Inositol 1,4,5-trisphosphate-gated calcium channel ITPR2 (ITPR2), Homo sapiens (entries 1 to 277 of 554)

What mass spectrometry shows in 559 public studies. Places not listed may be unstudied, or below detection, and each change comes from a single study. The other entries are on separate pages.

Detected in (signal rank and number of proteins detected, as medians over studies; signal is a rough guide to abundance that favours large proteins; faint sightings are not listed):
  breast milk: rank 54 of 460 (1 study)
  pleura: rank 210 of 5500 (1 study)
  Mast97 cells: rank 340 of 8700 (1 study)
  dermal microvascular endothelial cells: rank 380 of 6500 (1 study)
  differentiated neural progenitor cells: rank 380 of 5900 (1 study)
  KBM-7 cells: rank 430 of 7500 (1 study)
  cytotrophoblast progenitor cells: rank 330 of 2900 (1 study)
  NB4 cells: rank 480 of 4900 (2 studies, 400 to 560)
  KCNR cells: rank 650 of 8700 (1 study)
  liver spheroids: rank 580 of 5900 (1 study)
  NCI-H838 cells: rank 440 of 3100 (1 study)
  SD-1 cells: rank 600 of 5700 (1 study)
  KG-1a cells: rank 630 of 6000 (1 study)
  lentoid bodies: rank 760 of 8700 (1 study)
  MAST109 cells: rank 780 of 8700 (1 study)
  blood platelets: rank 480 of 3200 (3 studies, 180 to 580)
  LS180 cells: rank 900 of 11000 (1 study)
  T-ALL cells: rank 760 of 7500 (1 study)
  mammary xenograft tumor (Homo sapiens with Mus musculus): rank 830 of 8100 (1 study)
  synovial membrane: rank 770 of 7000 (1 study)
  kidney tubulointerstitium: rank 760 of 6800 (1 study)
  K029A cells: rank 790 of 6600 (1 study)
  renal proximal tubular epithelial cells: rank 860 of 7500 (1 study)
  peripheral blood leukocytes: rank 640 of 4100 (1 study)
  renal proximal tubular epithelial cells (Homo sapiens with BK polyomavirus): rank 900 of 7500 (1 study)
  acute myeloid leukemia cells: rank 690 of 4300 (1 study)
  ME-1 cells: rank 820 of 5800 (1 study)
  urothelial cells (Homo sapiens with BK polyomavirus): rank 950 of 7500 (1 study)
  urothelial cells: rank 950 of 7500 (1 study)
  SW480 and SW620 cells: rank 670 of 3700 (1 study)
  proximal tubular epithelial cells: rank 890 of 6400 (1 study)
  metastatic pancreatic ductal adenocarcinoma tumor: rank 970 of 7000 (1 study)
  OCI-Ly1 cells: rank 1000 of 7900 (1 study)
  OCI-AML2 cells: rank 780 of 4400 (1 study)
  LS1034 cells: rank 1100 of 7900 (1 study)
  mesangial cells: rank 1000 of 6800 (1 study)
  colorectal cancer organoids: rank 1000 of 6300 (2 studies, 940 to 1100)
  NCI-H929 cells: rank 1200 of 8500 (1 study)
  macrophages: rank 770 of 3600 (2 studies, 630 to 910)
  hepatocytes: rank 800 of 3500 (7 studies, 530 to 1900)
  Kasumi-1 cells: rank 1100 of 5900 (1 study)
  JJN-3 cells: rank 1300 of 8400 (1 study)
  SW620 cells: rank 1000 of 5000 (6 studies, 440 to 2200)
  CD8+ T cell clones: rank 780 of 2800 (1 study)
  peripheral blood leukemia cells: rank 1100 of 5600 (3 studies, 1000 to 1400)
  N/TERT-1 keratinocytes: rank 1200 of 6900 (1 study)
  platelets: rank 850 of 3300 (6 studies, 300 to 1700)
  PL-21 cells: rank 1100 of 5700 (1 study)
  fibroblasts (Homo sapiens with Human betaherpesvirus 5): rank 1300 of 6900 (1 study)
  LGG275 astrocytoma cells: rank 1100 of 5300 (1 study)
  kidney cortex: rank 1300 of 6200 (1 study)
  RC-K8 cells: rank 1400 of 7800 (1 study)
  WM239A cells: rank 1400 of 7200 (1 study)
  articular chondrocytes: rank 1400 of 7200 (1 study)
  CD34+ bone marrow cells: rank 1000 of 4100 (1 study)
  adipocytes: rank 910 of 3000 (1 study)
  HepAD38 cells: rank 1100 of 4400 (1 study)
  esophagus: rank 1100 of 3900 (2 studies, 1000 to 1100)
  cervical squamous cell carcinoma cells: rank 1300 of 6300 (1 study)
  HepG2 cells: rank 1400 of 6400 (18 studies, middle half 910 to 2100)
  valve interstitial cells: rank 1500 of 7600 (1 study)
  bone marrow plasma cells: rank 1200 of 4900 (2 studies, 890 to 1600)
  UT-7 cells: rank 1300 of 5900 (1 study)
  lung: rank 1800 of 9800 (2 studies, 1200 to 2300)
  subcutaneous adipose tissue: rank 1000 of 3100 (2 studies, 160 to 1800)
  MCF7 and T47D cells: rank 1500 of 7400 (1 study)
  KG-1 cells: rank 1400 of 6000 (1 study)
  NB1 cells: rank 1600 of 8300 (2 studies, 350 to 2900)
  dermal lymphatic endothelial cells: rank 1200 of 4600 (1 study)
  skin-derived mast cells: rank 1200 of 4100 (1 study)
  fibroblasts: rank 1500 of 7000 (2 studies, 1400 to 1700)
  iPSC-derived microglia: rank 1300 of 4800 (4 studies, 300 to 2300)
  RCC4 cells: rank 1500 of 6300 (1 study)
  CD34+ hematopoietic stem/progenitor cells: rank 1600 of 7000 (1 study)
  iPSC-derived neural cells: rank 1700 of 8300 (1 study)
  visceral adipose tissue: rank 930 of 2400 (2 studies, 330 to 1500)
  prostate cancer organoids: rank 1600 of 7100 (1 study)
  primary hepatocytes: rank 1400 of 5400 (2 studies, 1300 to 1500)
  SEM cells: rank 1700 of 8100 (1 study)
  liver: rank 1300 of 4700 (19 studies, middle half 860 to 1700)
  kidney tubular epithelial cells: rank 1900 of 9200 (1 study)
  fibroblasts (Homo sapiens with Murine respirovirus): rank 1700 of 7300 (1 study)
  LS174T cells: rank 1500 of 6000 (1 study)
  peripheral blood mononuclear cells: rank 1500 of 6100 (4 studies, 520 to 3500)
  peripheral blood AML blasts: rank 1500 of 5500 (1 study)
  melanoma: rank 1700 of 7300 (1 study)
  hepatic stellate cells: rank 1600 of 6400 (1 study)
  granulosa cells: rank 1400 of 4600 (3 studies, 1100 to 2300)
  NCI-H1568 cells: rank 1700 of 7200 (1 study)
  HFFF2 cells: rank 1700 of 6700 (1 study)
  SK-MEL-28 cells: rank 2200 of 11000 (1 study)
  ARPE-19 cells: rank 1900 of 8300 (1 study)
  iPSC-derived macrophages: rank 1500 of 5300 (3 studies, 1300 to 2500)
  enteroids: rank 1700 of 6300 (1 study)
  organotypic epidermis: rank 1700 of 6700 (1 study)
  BT-20 cells: rank 1900 of 8100 (1 study)
  AsPC-1 cells: rank 1700 of 6700 (1 study)
  intestine: rank 1100 of 2600 (1 study)
  umbilical vein endothelial cells: rank 1800 of 5900 (3 studies, 1600 to 3400)
  AML cells: rank 1700 of 5400 (2 studies, 1300 to 2200)
  pancreas: rank 1900 of 6300 (2 studies, 1700 to 2100)
  intestinal organoid monolayers (Homo sapiens with microbial community): rank 1900 of 6300 (1 study)
  mature monocyte-derived dendritic cells (Homo sapiens with human herpesvirus 2): rank 1500 of 3800 (1 study)
  breast tumor: rank 1800 of 5700 (2 studies, 690 to 2900)
  pancreatic tumor: rank 2200 of 8200 (2 studies, 1100 to 3300)
  kidney: rank 1500 of 3900 (3 studies, 1200 to 3200)
  HFFF2 cells (Homo sapiens with Human betaherpesvirus 5): rank 2000 of 6800 (1 study)
  high-grade glioma: rank 1600 of 4600 (1 study)
  thyroid: rank 1100 of 1900 (1 study)
  liver sinusoidal endothelial cells: rank 2000 of 6800 (1 study)
  SUP-T1 cells: rank 1400 of 3100 (1 study)
  skeletal muscle: rank 1700 of 4900 (2 studies, 1000 to 2400)
  tumor: rank 1900 of 6200 (1 study)
  ovarian tumor: rank 2100 of 7300 (3 studies, 2000 to 5200)
  head and neck squamous cell carcinoma tumor: rank 2400 of 9200 (1 study)
  brain microvascular endothelial cells: rank 1700 of 4900 (5 studies, 1300 to 2800)
  HUVEC: rank 2000 of 6500 (5 studies, 1100 to 2400)
  cultured breast cell line: rank 2100 of 6900 (1 study)
  temporal cortex: rank 1900 of 5300 (1 study)
  BJ fibroblasts: rank 1300 of 2500 (1 study)
  cortical organoids: rank 1800 of 4900 (2 studies, 1600 to 1900)
  T47D cells: rank 2000 of 6200 (2 studies, 1500 to 2500)
  iPSC-derived astrocytes (Homo sapiens with JC polyomavirus): rank 2200 of 7600 (1 study)
  U-937 cells: rank 2100 of 6500 (2 studies, 1200 to 3000)
  CD4+ CAR-T cells: rank 1800 of 5100 (1 study)
  intestinal epithelial cell monolayers: rank 1900 of 5500 (1 study)
  endothelial cells: rank 1700 of 4300 (1 study)
  craniopharyngioma: rank 1600 of 3600 (1 study)
  lung microvascular endothelial cells: rank 1800 of 4600 (1 study)
  Burkitt lymphoma tumor: rank 1900 of 4900 (1 study)
  KMS-34 cells: rank 1900 of 4700 (1 study)
  BT40 cells: rank 1900 of 4600 (1 study)
  sputum: rank 1200 of 1800 (1 study)
  ReN-derived astrocytes: rank 1300 of 2300 (1 study)
  HaCaT cells (Homo sapiens with Human alphaherpesvirus 1): rank 2100 of 5800 (1 study)
  placental villi: rank 1600 of 3200 (1 study)
  SeAx cells: rank 1600 of 3500 (1 study)
  monocyte-derived macrophages: rank 2000 of 5000 (8 studies, middle half 930 to 2400)
  adrenal gland: rank 2200 of 6300 (3 studies, 2100 to 2300)
  AML blasts: rank 2100 of 5800 (2 studies, 1400 to 2800)
  KGN cells: rank 1700 of 3800 (2 studies, 1600 to 1900)
  astrocytes (Homo sapiens with Human immunodeficiency virus 1 with Severe acute respiratory syndrome coronavirus 2): rank 2100 of 5600 (1 study)
  astrocytes (Homo sapiens with Severe acute respiratory syndrome coronavirus 2): rank 2100 of 5600 (1 study)
  leukemic stem/progenitor cells: rank 2500 of 7800 (1 study)
  Huh7 cells (Homo sapiens with MERS coronavirus): rank 2400 of 6900 (1 study)
  thymus: rank 1600 of 3100 (1 study)
  ALL-SIL cells: rank 1700 of 3300 (1 study)
  BT-549 cells: rank 2400 of 7000 (1 study)
  placental villi (Homo sapiens with Zika virus): rank 1600 of 3200 (1 study)
  NCI-H660 cells: rank 2800 of 9500 (1 study)
  parietal cortex: rank 1800 of 3700 (1 study)
  mobilized peripheral blood CD34+ cells: rank 2600 of 8300 (1 study)
  HAP1 cells: rank 2500 of 7400 (6 studies, 1200 to 5200)
  monocyte-derived mature dendritic cells (Homo sapiens with Human alphaherpesvirus 2): rank 1900 of 3900 (1 study)
  blood neutrophils: rank 1800 of 3500 (6 studies, 1500 to 2200)
  iPSC-derived endothelial cells: rank 2500 of 6700 (1 study)
  bladder cancer cell lines: rank 2100 of 4900 (1 study)
  embryonic stem cells: rank 2700 of 8000 (4 studies, 1700 to 3100)
  OPM-2 cells: rank 2700 of 8100 (1 study)
  prefrontal cortex: rank 2800 of 8500 (1 study)
  brain endothelial cells: rank 2800 of 8500 (1 study)
  brain: rank 2200 of 5100 (3 studies, 1800 to 2600)
  white matter: rank 2200 of 5200 (2 studies, 2000 to 2400)
  1321N1 cells: rank 3200 of 11000 (1 study)
  cultured cancer cells: rank 2800 of 8300 (1 study)
  hepatocyte spheroids: rank 1800 of 3200 (3 studies, 1000 to 2000)
  GAMG cells: rank 2600 of 7000 (2 studies, 1700 to 3600)
  exocrine pancreas: rank 2400 of 5800 (2 studies, 2300 to 2500)
  astrocytes: rank 2200 of 4800 (2 studies)
  aortic endothelial cells: rank 2500 of 6100 (2 studies, 2000 to 2900)
  AMO-1 cells: rank 2300 of 5300 (1 study)
  neutrophils: rank 1800 of 3100 (4 studies, 1200 to 3400)
  brainstem: rank 2000 of 4000 (1 study)
  mature monocyte-derived dendritic cells: rank 2000 of 3800 (1 study)
  JeKo-1 cells: rank 2400 of 5500 (1 study)
  RKO cells: rank 2800 of 7300 (3 studies, 1200 to 4700)
  HPAC cells: rank 2600 of 6100 (1 study)
  pancreatic islets: rank 2500 of 5800 (2 studies, 990 to 4000)
  diffuse intrinsic pontine glioma cells: rank 1700 of 2600 (1 study)
  iPSC-derived cardioids: rank 2200 of 4600 (1 study)
  SET-2 cells: rank 2500 of 5900 (1 study)
  endothelial colony forming cells: rank 3000 of 8300 (1 study)
  cultured adipocytes: rank 2600 of 6000 (1 study)
  CD4+ T cells: rank 2900 of 7700 (2 studies)
  mesenchymal stem cells: rank 2700 of 6900 (2 studies, 2300 to 3200)
  exocrine pancreas parenchyma: rank 2600 of 5900 (1 study)
  pancreatic stroma: rank 2400 of 5300 (1 study)
  patient-derived tumoroids: rank 2700 of 6600 (1 study)
  occipital cortex: rank 2100 of 3800 (1 study)
  colon mucosa: rank 2400 of 4900 (1 study)
  SW480 cells: rank 2900 of 7200 (6 studies, 1000 to 5300)
  T24 cells: rank 3000 of 7700 (2 studies, 2000 to 3900)
  Caco-2 cells (Homo sapiens with Severe acute respiratory syndrome coronavirus 2): rank 2700 of 6300 (2 studies, 2600 to 2800)
  1BR3-hTERT cells: rank 2900 of 7400 (1 study)
  T cells: rank 2100 of 3700 (1 study)
  AGS cells: rank 2400 of 5200 (2 studies, 2400 to 2500)
  urothelial tumoroids: rank 2100 of 3800 (1 study)
  iPSC-derived retinal pigment epithelium: rank 3000 of 7600 (1 study)
  olfactory bulb: rank 2000 of 3300 (1 study)
  skin: rank 2100 of 3700 (5 studies, 1100 to 2600)
  coronary artery endothelial cells: rank 2000 of 3400 (2 studies, 1200 to 2800)
  LP-1 cells: rank 3100 of 8100 (1 study)
  kidney endothelial cells: rank 3200 of 8500 (1 study)
  iPSC-derived astrocytes: rank 2800 of 6800 (3 studies, 500 to 4200)
  liver metastasis: rank 2900 of 7000 (1 study)
  cancer cell lines: rank 2800 of 6600 (1 study)
  Flp-In T-REx 293 cells: rank 3200 of 8300 (1 study)
  Ewing sarcoma cells: rank 3000 of 7300 (1 study)
  A549 cells (Homo sapiens with Influenza A virus): rank 3300 of 8800 (2 studies, 3200 to 3300)
  MV4-11 cells: rank 2700 of 6000 (3 studies, 1600 to 4800)
  cholangiocytes: rank 3000 of 7500 (1 study)
  N/TERT keratinocytes: rank 2400 of 4700 (1 study)
  microglia: rank 3000 of 7200 (1 study)
  MM.1S cells: rank 2800 of 6100 (4 studies, 2500 to 4600)
  HEL92.1.7 cells: rank 2700 of 5800 (1 study)
  OVCAR-3 cells: rank 3300 of 8700 (2 studies, 2900 to 3800)
  QH cells: rank 2100 of 3500 (1 study)
  blood outgrowth endothelial cells: rank 3300 of 8300 (1 study)
  Huh7 cells (Homo sapiens with Severe acute respiratory syndrome coronavirus 2): rank 3100 of 7600 (1 study)
  keratinocytes: rank 2500 of 4900 (1 study)
  C3A cells: rank 2100 of 3400 (1 study)
  Huh7 cells: rank 3100 of 7400 (7 studies, 1600 to 4100)
  MIA PaCa-2 cells: rank 2900 of 6500 (4 studies, 2200 to 5800)
  liver endothelial cells: rank 3300 of 8400 (1 study)
  HT-29 cells: rank 3500 of 9100 (3 studies, 2200 to 3900)
  bronchoalveolar lavage fluid: rank 2500 of 4600 (1 study)
  MCF10A cells: rank 3000 of 6800 (4 studies, 2100 to 4000)
  CuFi-5 cells: rank 2200 of 3700 (1 study)
  H4 cells: rank 2600 of 5100 (1 study)
  HT-1080 cells: rank 3400 of 8500 (2 studies, 3300 to 3500)
  temporal lobe: rank 2300 of 3800 (1 study)
  skin mast cells: rank 2000 of 2900 (1 study)
  LM2 cells: rank 3200 of 7400 (1 study)
  MFM223 and MDA-MB-231 cells: rank 3100 of 6900 (1 study)
  placenta barrier model: rank 3100 of 7000 (1 study)
  EA.hy926 cells: rank 3300 of 7900 (2 studies, 2700 to 4000)
  HFFF-TERT fibroblasts: rank 3100 of 6900 (2 studies, 2500 to 3800)
  monocyte-derived mature dendritic cells: rank 2400 of 3900 (1 study)
  frontal cortex: rank 2300 of 3700 (1 study)
  cardiac endothelial cells: rank 3500 of 8400 (1 study)
  glioblastoma tumor: rank 2100 of 3100 (1 study)
  colon organoids: rank 3300 of 7500 (1 study)
  Calu-3 cells (Homo sapiens with Severe acute respiratory syndrome coronavirus 2): rank 3300 of 7400 (1 study)
  lung endothelial cells: rank 3600 of 8500 (1 study)
  SH-SY5Y cells: rank 3600 of 8600 (8 studies, middle half 1600 to 4300)
  HEK293 cells: rank 3300 of 7200 (22 studies, middle half 2700 to 3900)
  bile duct: rank 2600 of 4600 (1 study)
  A375 cells: rank 3500 of 8000 (5 studies, 110 to 5200)
  HFFF-TERT fibroblasts (Homo sapiens with Vaccinia virus): rank 3200 of 6900 (2 studies, 2500 to 4000)
  A673 cells: rank 3000 of 5900 (2 studies, 1800 to 4200)
  blood: rank 2300 of 3400 (1 study)
  ML-2 cells: rank 3000 of 5800 (1 study)
  perirhinal cortex: rank 2800 of 4900 (1 study)
  DLD-1 cells: rank 3700 of 8900 (3 studies, 2500 to 4600)
  DAOY cells: rank 3300 of 7000 (1 study)
  occipital artery: rank 2600 of 4200 (1 study)
  Calu-3 cells: rank 3400 of 7400 (1 study)
  monocyte-derived mature dendritic cells (Homo sapiens with Human alphaherpesvirus 1): rank 2500 of 3900 (1 study)
  HL-60 cells: rank 3000 of 5700 (3 studies, 630 to 3200)
  gastric cancer cell lines: rank 3500 of 7500 (1 study)
  DKFZ-BT66 cells: rank 3000 of 5700 (1 study)
  MDA-MB-231 cells: rank 3500 of 7300 (8 studies, middle half 2400 to 3900)
  DKFZ-BT40 cells: rank 3100 of 5600 (1 study)
  BT-474 cells: rank 3600 of 7700 (2 studies, 2900 to 4300)
  RPMI-8226 cells: rank 3200 of 6200 (2 studies, 3200 to 3300)
  Jurkat cells: rank 3500 of 7500 (7 studies, 530 to 4900)
  germinal vesicle oocytes: rank 3200 of 6000 (1 study)
  HMy2.C1R cells: rank 3600 of 7700 (1 study)
  memory T cells: rank 3100 of 5500 (1 study)
  PC-3 cells: rank 3800 of 8300 (2 studies, 3100 to 4500)
  SNU-387 cells: rank 3300 of 6300 (2 studies, 1400 to 5200)
  MDA-MB-231-LM2 cells: rank 3100 of 5600 (1 study)
  Caco-2 cells: rank 3500 of 7100 (2 studies, 2600 to 4400)
  HCT116 cells: rank 3800 of 8300 (5 studies, 2800 to 5000)
  naive T cells: rank 3100 of 5400 (1 study)
  293T cells: rank 3600 of 7600 (1 study)
  HFFF-TERT fibroblasts (Homo sapiens with human cytomegalovirus): rank 3200 of 5800 (1 study)